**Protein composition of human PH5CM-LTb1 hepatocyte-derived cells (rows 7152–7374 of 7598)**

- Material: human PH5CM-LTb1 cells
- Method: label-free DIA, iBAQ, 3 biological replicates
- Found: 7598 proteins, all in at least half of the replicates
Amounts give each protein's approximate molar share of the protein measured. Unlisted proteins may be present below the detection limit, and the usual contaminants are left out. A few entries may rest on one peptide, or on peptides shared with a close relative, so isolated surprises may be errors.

7152. ARHGAP39 Rho GTPase-activating protein 39; 0.28 ppm
7153. SH3BP2 SH3 domain-binding protein 2; 0.28 ppm, detected in 2 of 3
7154. APC Adenomatous polyposis coli protein; 0.28 ppm
7155. ASAP2 Arf-GAP with SH3 domain, ANK repeat and PH domain-containing protein 2; 0.28 ppm
7156. SPTBN2 Spectrin beta chain, non-erythrocytic 2; 0.28 ppm
7157. KIF16B Kinesin-like protein KIF16B; 0.28 ppm
7158. ABLIM3 Actin-binding LIM protein 3; 0.28 ppm, detected in 2 of 3
7159. SSH1 Protein phosphatase Slingshot homolog 1; 0.27 ppm
7160. KLHL5 Kelch-like protein 5; 0.27 ppm, detected in 2 of 3
7161. ZNF710 Zinc finger protein 710; 0.27 ppm
7162. SPG11 Spatacsin; 0.27 ppm
7163. SEMA7A Semaphorin-7A; 0.27 ppm
7164. WDR47 WD repeat-containing protein 47; 0.27 ppm
7165. TAF1 Transcription initiation factor TFIID subunit 1; 0.27 ppm
7166. WDR20 WD repeat-containing protein 20; 0.27 ppm, detected in 2 of 3
7167. CABIN1 Calcineurin-binding protein cabin-1; 0.27 ppm
7168. TNXB Tenascin-X; 0.27 ppm
7169. FBXL22 F-box and leucine-rich protein 22; 0.27 ppm, detected in 2 of 3
7170. FANCB Fanconi anemia group B protein; 0.27 ppm, detected in 2 of 3
7171. BCL3 B-cell lymphoma 3 protein; 0.27 ppm
7172. ZNF670 Zinc finger protein 670; 0.27 ppm, detected in 2 of 3
7173. DHRSX Polyprenol dehydrogenase; 0.27 ppm, detected in 2 of 3
7174. SPHK2 Sphingosine kinase 2; 0.27 ppm
7175. RAB11FIP2 Rab11 family-interacting protein 2; 0.27 ppm, detected in 2 of 3
7176. CTSF Cathepsin F; 0.27 ppm, detected in 2 of 3
7177. RCN3 Reticulocalbin-3; 0.27 ppm, detected in 2 of 3
7178. ZBTB1 Zinc finger and BTB domain-containing protein 1; 0.26 ppm
7179. LIMK1 LIM domain kinase 1; 0.26 ppm, detected in 2 of 3
7180. CGAS Cyclic GMP-AMP synthase; 0.26 ppm
7181. TBCK TBC domain-containing protein kinase-like protein; 0.26 ppm
7182. N4BP2 NEDD4-binding protein 2; 0.26 ppm, detected in 2 of 3
7183. ODF2 Outer dense fiber protein 2; 0.26 ppm
7184. HOMEZ Homeobox and leucine zipper protein Homez; 0.26 ppm
7185. CLUAP1 Clusterin-associated protein 1; 0.26 ppm, detected in 2 of 3
7186. BRIP1 Fanconi anemia group J protein; 0.26 ppm
7187. LILRA4 Leukocyte immunoglobulin-like receptor subfamily A member 4; 0.26 ppm
7188. C15orf39 Uncharacterized protein C15orf39; 0.26 ppm
7189. ZC3H10 Zinc finger CCCH domain-containing protein 10; 0.26 ppm
7190. RNASE4 Ribonuclease 4; 0.26 ppm, detected in 2 of 3
7191. DOP1B Protein DOP1B; 0.25 ppm
7192. ADAT2 tRNA-specific adenosine deaminase 2; 0.25 ppm, detected in 2 of 3
7193. ZNF639 Zinc finger protein 639; 0.25 ppm, detected in 2 of 3
7194. GDPGP1 GDP-D-glucose phosphorylase 1; 0.25 ppm, detected in 2 of 3
7195. EIF2AK1 Eukaryotic translation initiation factor 2-alpha kinase 1; 0.25 ppm
7196. SLX4IP Protein SLX4IP; 0.25 ppm
7197. BCL9 B-cell CLL/lymphoma 9 protein; 0.25 ppm
7198. PLAU Urokinase-type plasminogen activator; 0.25 ppm
7199. ADCY10 Adenylate cyclase type 10; 0.25 ppm
7200. ASNSD1 Asparagine synthetase domain-containing protein 1; 0.25 ppm
7201. REPS2 RalBP1-associated Eps domain-containing protein 2; 0.25 ppm
7202. ADAMTSL4 ADAMTS-like protein 4; 0.25 ppm, detected in 2 of 3
7203. HMBOX1 Homeobox-containing protein 1; 0.25 ppm, detected in 2 of 3
7204. MADD MAP kinase-activating death domain protein; 0.25 ppm
7205. ZFP62 Zinc finger protein 62 homolog; 0.25 ppm
7206. GORAB RAB6-interacting golgin; 0.25 ppm, detected in 2 of 3
7207. VGLL4 Transcription cofactor vestigial-like protein 4; 0.25 ppm, detected in 2 of 3
7208. DPP7 Dipeptidyl peptidase 2; 0.25 ppm
7209. TAPT1 Transmembrane anterior posterior transformation protein 1 homolog; 0.24 ppm
7210. MINDY2 Ubiquitin carboxyl-terminal hydrolase MINDY-2; 0.24 ppm
7211. BRD10 Uncharacterized bromodomain-containing protein 10; 0.24 ppm, detected in 2 of 3
7212. RUNDC1 RUN domain-containing protein 1; 0.24 ppm, detected in 2 of 3
7213. ERICH1 Glutamate-rich protein 1; 0.24 ppm, detected in 2 of 3
7214. RBKS Ribokinase; 0.24 ppm, detected in 2 of 3
7215. GCNT3 Beta-1,3-galactosyl-O-glycosyl-glycoprotein beta-1,6-N-acetylglucosaminyltransferase 3; 0.24 ppm, detected in 2 of 3
7216. SP110 Sp110 nuclear body protein; 0.24 ppm
7217. CHFR E3 ubiquitin-protein ligase CHFR; 0.24 ppm
7218. PIKFYVE 1-phosphatidylinositol 3-phosphate 5-kinase; 0.24 ppm
7219. SCOC Short coiled-coil protein; 0.24 ppm, detected in 2 of 3
7220. SPRY2 Protein sprouty homolog 2; 0.24 ppm
7221. PAFAH2 Platelet-activating factor acetylhydrolase 2, cytoplasmic; 0.24 ppm, detected in 2 of 3
7222. ASPHD1 Aspartate beta-hydroxylase domain-containing protein 1; 0.24 ppm
7223. CRYBG3 Very large A-kinase anchor protein; 0.24 ppm
7224. CYREN Cell cycle regulator of non-homologous end joining; 0.24 ppm, detected in 2 of 3
7225. SHROOM2 Protein Shroom2; 0.24 ppm
7226. FHIP1B FHF complex subunit HOOK-interacting protein 1B; 0.24 ppm
7227. FOXO3 Forkhead box protein O3; 0.24 ppm
7228. NDRG4 Protein NDRG4; 0.24 ppm, detected in 2 of 3
7229. ITPRIP Inositol 1,4,5-trisphosphate receptor-interacting protein; 0.23 ppm, detected in 2 of 3
7230. TMEM51 Transmembrane protein 51; 0.23 ppm
7231. KDM4B Lysine-specific demethylase 4B; 0.23 ppm
7232. MEIS1 Homeobox protein Meis1; 0.23 ppm
7233. CDH6 Cadherin-6; 0.23 ppm
7234. EIF2AK3 Eukaryotic translation initiation factor 2-alpha kinase 3; 0.23 ppm
7235. POC1A POC1 centriolar protein homolog A; 0.23 ppm, detected in 2 of 3
7236. DCBLD1 Discoidin, CUB and LCCL domain-containing protein 1; 0.23 ppm, detected in 2 of 3
7237. ALDH1L2 Mitochondrial 10-formyltetrahydrofolate dehydrogenase; 0.23 ppm, detected in 2 of 3
7238. ACAP1 Arf-GAP with coiled-coil, ANK repeat and PH domain-containing protein 1; 0.23 ppm
7239. GDF6 Growth/differentiation factor 6; 0.23 ppm, detected in 2 of 3
7240. ITFG1 T-cell immunomodulatory protein; 0.23 ppm, detected in 2 of 3
7241. SENP6 Sentrin-specific protease 6; 0.23 ppm
7242. CBLB E3 ubiquitin-protein ligase CBL-B; 0.23 ppm
7243. MYO5B Unconventional myosin-Vb; 0.23 ppm
7244. STX2 Syntaxin-2; 0.23 ppm
7245. KIF7 Kinesin-like protein KIF7; 0.22 ppm
7246. IBTK Inhibitor of Bruton tyrosine kinase; 0.22 ppm
7247. NEURL4 Neuralized-like protein 4; 0.22 ppm
7248. MT-ND5 NADH-ubiquinone oxidoreductase chain 5; 0.22 ppm, detected in 2 of 3
7249. ING1 Inhibitor of growth protein 1; 0.22 ppm, detected in 2 of 3
7250. MAP3K6 Mitogen-activated protein kinase kinase kinase 6; 0.22 ppm
7251. HGF Hepatocyte growth factor; 0.22 ppm, detected in 2 of 3
7252. WDTC1 WD and tetratricopeptide repeats protein 1; 0.22 ppm
7253. ASXL1 Polycomb group protein ASXL1; 0.22 ppm
7254. SIAE Sialate O-acetylesterase; 0.22 ppm
7255. FEM1B Protein fem-1 homolog B; 0.22 ppm, detected in 2 of 3
7256. SFXN2 Sideroflexin-2; 0.22 ppm, detected in 2 of 3
7257. PNKD Probable thioesterase PNKD; 0.21 ppm, detected in 2 of 3
7258. GRIA3 Glutamate receptor 3; 0.21 ppm, detected in 2 of 3
7259. FOXM1 Forkhead box protein M1; 0.21 ppm
7260. GYG2 Glycogenin-2; 0.21 ppm
7261. MAP3K3 Mitogen-activated protein kinase kinase kinase 3; 0.21 ppm, detected in 2 of 3
7262. CASP10 Caspase-10; 0.21 ppm, detected in 2 of 3
7263. NHSL2 NHS-like protein 2; 0.21 ppm
7264. ATF3 Cyclic AMP-dependent transcription factor ATF-3; 0.21 ppm, detected in 2 of 3
7265. CSF1 Macrophage colony-stimulating factor 1; 0.21 ppm, detected in 2 of 3
7266. UBA7 Ubiquitin-like modifier-activating enzyme 7; 0.21 ppm
7267. GPRIN1 G protein-regulated inducer of neurite outgrowth 1; 0.21 ppm
7268. RNF10 E3 ubiquitin-protein ligase RNF10; 0.21 ppm
7269. CRYM Ketimine reductase mu-crystallin; 0.21 ppm, detected in 2 of 3
7270. TBC1D8 TBC1 domain family member 8; 0.21 ppm
7271. PPP1R3A Protein phosphatase 1 regulatory subunit 3A; 0.21 ppm, detected in 2 of 3
7272. IFI44 Interferon-induced protein 44; 0.21 ppm, detected in 2 of 3
7273. LRIG1 Leucine-rich repeats and immunoglobulin-like domains protein 1; 0.2 ppm, detected in 2 of 3
7274. WEE1 Wee1-like protein kinase; 0.2 ppm, detected in 2 of 3
7275. ZKSCAN8 Zinc finger protein with KRAB and SCAN domains 8; 0.2 ppm, detected in 2 of 3
7276. SPAM1 Hyaluronidase PH-20; 0.2 ppm, detected in 2 of 3
7277. FNIP1 Folliculin-interacting protein 1; 0.2 ppm
7278. MCF2L Guanine nucleotide exchange factor DBS; 0.19 ppm
7279. EFR3B Protein EFR3 homolog B; 0.19 ppm, detected in 2 of 3
7280. NRP2 Neuropilin-2; 0.19 ppm
7281. PNPLA8 Calcium-independent phospholipase A2-gamma; 0.19 ppm
7282. WASHC2C WASH complex subunit 2C; 0.19 ppm
7283. ANGPTL3 Angiopoietin-related protein 3; 0.19 ppm, detected in 2 of 3
7284. CPAP Centrosomal P4.1-associated protein; 0.19 ppm
7285. NFX1 Transcriptional repressor NF-X1; 0.19 ppm
7286. IFT122 Intraflagellar transport protein 122 homolog; 0.19 ppm, detected in 2 of 3
7287. PLA2G4D Cytosolic phospholipase A2 delta; 0.19 ppm, detected in 2 of 3
7288. PLEKHG2 Pleckstrin homology domain-containing family G member 2; 0.19 ppm, detected in 2 of 3
7289. TNFAIP1 BTB/POZ domain-containing adapter for CUL3-mediated RhoA degradation protein 2; 0.19 ppm
7290. MOCS1 Molybdenum cofactor biosynthesis protein 1; 0.19 ppm
7291. CHSY1 Chondroitin sulfate synthase 1; 0.19 ppm
7292. TBX4 T-box transcription factor TBX4; 0.19 ppm, detected in 2 of 3
7293. TUBE1 Tubulin epsilon chain; 0.18 ppm, detected in 2 of 3
7294. ICE1 Little elongation complex subunit 1; 0.18 ppm
7295. NEIL2 Endonuclease 8-like 2; 0.18 ppm
7296. EME1 Structure-specific endonuclease subunit EME1; 0.18 ppm, detected in 2 of 3
7297. B3GLCT Beta-1,3-glucosyltransferase; 0.18 ppm, detected in 2 of 3
7298. MARF1 Meiosis regulator and mRNA stability factor 1; 0.18 ppm
7299. EVL Ena/VASP-like protein; 0.18 ppm
7300. OLFML2A Olfactomedin-like protein 2A; 0.18 ppm
7301. BRCA2 Breast cancer type 2 susceptibility protein; 0.18 ppm
7302. MIIP Migration and invasion-inhibitory protein; 0.18 ppm, detected in 2 of 3
7303. DNAJB5 DnaJ homolog subfamily B member 5; 0.18 ppm, detected in 2 of 3
7304. NFIX Nuclear factor 1 X-type; 0.18 ppm, detected in 2 of 3
7305. MT2A Metallothionein-2; 0.18 ppm
7306. ARHGAP27 Rho GTPase-activating protein 27; 0.18 ppm, detected in 2 of 3
7307. CHD9 Chromodomain-helicase-DNA-binding protein 9; 0.18 ppm
7308. SNED1 Sushi, nidogen and EGF-like domain-containing protein 1; 0.18 ppm, detected in 2 of 3
7309. PLEKHH2 Pleckstrin homology domain-containing family H member 2; 0.18 ppm, detected in 2 of 3
7310. PRKAG2 5'-AMP-activated protein kinase subunit gamma-2; 0.18 ppm, detected in 2 of 3
7311. DENND4A C-myc promoter-binding protein; 0.17 ppm
7312. PALD1 Paladin; 0.17 ppm
7313. HVCN1 Voltage-gated hydrogen channel 1; 0.17 ppm, detected in 2 of 3
7314. DNAJC25 DnaJ homolog subfamily C member 25; 0.17 ppm, detected in 2 of 3
7315. DYM Dymeclin; 0.17 ppm, detected in 2 of 3
7316. TMOD1 Tropomodulin-1; 0.17 ppm, detected in 2 of 3
7317. TBC1D1 TBC1 domain family member 1; 0.17 ppm, detected in 2 of 3
7318. SMPDL3B Acid sphingomyelinase-like phosphodiesterase 3b; 0.17 ppm, detected in 2 of 3
7319. PBX1 Pre-B-cell leukemia transcription factor 1; 0.17 ppm, detected in 2 of 3
7320. SNX14 Sorting nexin-14; 0.17 ppm, detected in 2 of 3
7321. SARG Specifically androgen-regulated gene protein; 0.17 ppm
7322. FIGN Fidgetin; 0.17 ppm
7323. TYW1 S-adenosyl-L-methionine-dependent tRNA 4-demethylwyosine synthase TYW1; 0.17 ppm, detected in 2 of 3
7324. RHBDF2 Inactive rhomboid protein 2; 0.17 ppm
7325. FRS2 Fibroblast growth factor receptor substrate 2; 0.17 ppm, detected in 2 of 3
7326. UBTD2 Ubiquitin domain-containing protein 2; 0.17 ppm
7327. SMOC1 SPARC-related modular calcium-binding protein 1; 0.17 ppm, detected in 2 of 3
7328. MON1A Vacuolar fusion protein MON1 homolog A; 0.17 ppm, detected in 2 of 3
7329. NCAM1 Neural cell adhesion molecule 1; 0.17 ppm, detected in 2 of 3
7330. MBLAC1 Metallo-beta-lactamase domain-containing protein 1; 0.17 ppm
7331. RIC1 Guanine nucleotide exchange factor subunit RIC1; 0.16 ppm
7332. LAMA4 Laminin subunit alpha-4; 0.16 ppm, detected in 2 of 3
7333. IFT140 Intraflagellar transport protein 140 homolog; 0.16 ppm, detected in 2 of 3
7334. SMOX Spermine oxidase; 0.16 ppm
7335. MANBA Beta-mannosidase; 0.16 ppm, detected in 2 of 3
7336. LTBP2 Latent-transforming growth factor beta-binding protein 2; 0.16 ppm
7337. FANCA Fanconi anemia group A protein; 0.16 ppm
7338. RC3H1 Roquin-1; 0.16 ppm, detected in 2 of 3
7339. IFIT2 Interferon-induced protein with tetratricopeptide repeats 2; 0.16 ppm, detected in 2 of 3
7340. ANKRD11 Ankyrin repeat domain-containing protein 11; 0.16 ppm
7341. ZNF770 Zinc finger protein 770; 0.16 ppm
7342. RAVER2 Ribonucleoprotein PTB-binding 2; 0.16 ppm, detected in 2 of 3
7343. ADNP2 Activity-dependent neuroprotector homeobox protein 2; 0.16 ppm
7344. CYTH2 Cytohesin-2; 0.16 ppm, detected in 2 of 3
7345. PLK4 Serine/threonine-protein kinase PLK4; 0.16 ppm, detected in 2 of 3
7346. LPAR1 Lysophosphatidic acid receptor 1; 0.16 ppm
7347. SLC12A6 Solute carrier family 12 member 6; 0.16 ppm, detected in 2 of 3
7348. TNRC18 Trinucleotide repeat-containing gene 18 protein; 0.16 ppm
7349. CNNM2 Metal transporter CNNM2; 0.16 ppm
7350. STK17B Serine/threonine-protein kinase 17B; 0.16 ppm, detected in 2 of 3
7351. DNAJC12 DnaJ homolog subfamily C member 12; 0.16 ppm
7352. FHDC1 FH2 domain-containing protein 1; 0.15 ppm, detected in 2 of 3
7353. ITFG2 KICSTOR complex protein ITFG2; 0.15 ppm, detected in 2 of 3
7354. SLC25A35 Solute carrier family 25 member 35; 0.15 ppm, detected in 2 of 3
7355. ACTN2 Alpha-actinin-2; 0.15 ppm, detected in 2 of 3
7356. OSMR Oncostatin-M-specific receptor subunit beta; 0.15 ppm, detected in 2 of 3
7357. CD82 CD82 antigen; 0.15 ppm, detected in 2 of 3
7358. SLFN14 Protein SLFN14; 0.15 ppm
7359. SIPA1L1 Signal-induced proliferation-associated 1-like protein 1; 0.15 ppm
7360. ZFP64 Zinc finger protein 64; 0.15 ppm
7361. MSANTD7 Myb/SANT-like DNA-binding domain-containing protein 7; 0.15 ppm
7362. RAD51D DNA repair protein RAD51 homolog 4; 0.15 ppm
7363. WASH6P WAS protein family homolog 6; 0.15 ppm
7364. GPANK1 G patch domain and ankyrin repeat-containing protein 1; 0.15 ppm, detected in 2 of 3
7365. TBX3 T-box transcription factor TBX3; 0.14 ppm
7366. ASAP3 Arf-GAP with SH3 domain, ANK repeat and PH domain-containing protein 3; 0.14 ppm
7367. NAV2 Neuron navigator 2; 0.14 ppm
7368. TTC31 Tetratricopeptide repeat protein 31; 0.14 ppm, detected in 2 of 3
7369. PTPRK Receptor-type tyrosine-protein phosphatase kappa; 0.14 ppm, detected in 2 of 3
7370. MYO9A Unconventional myosin-IXa; 0.14 ppm
7371. ZBTB4 Zinc finger and BTB domain-containing protein 4; 0.14 ppm
7372. SREBF2 Sterol regulatory element-binding protein 2; 0.14 ppm
7373. TMEM131L Transmembrane protein 131-like; 0.14 ppm, detected in 2 of 3
7374. PRDM10 PR domain zinc finger protein 10; 0.14 ppm, detected in 2 of 3